TCDM_02958, Membrane associated protein in Trypanosoma cruzi

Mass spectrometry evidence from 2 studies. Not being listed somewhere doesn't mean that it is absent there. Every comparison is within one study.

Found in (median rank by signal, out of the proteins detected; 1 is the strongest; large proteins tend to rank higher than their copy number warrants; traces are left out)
cultured cells — no. 670 of 3400 (2 studies, 540 to 800)
cultured cells (Trypanosoma cruzi with Rattus norvegicus) — no. 1100 of 3100 (1 study)

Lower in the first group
metacyclic trypomastigotes vs epimastigotes [Trypanosoma cruzi Sylvio X10 metacyclic trypomastigotes purified from culture vs Trypanosoma cruzi Sylvio X10 epimastigotes from axenic culture]: 1.6x (n=4)
amastigotes vs epimastigotes [Trypanosoma cruzi Sylvio X10 amastigotes purified from infected H9-C2 cardiomyocyte cultures vs Trypanosoma cruzi Sylvio X10 epimastigotes from axenic culture]: 1.3x (n=4)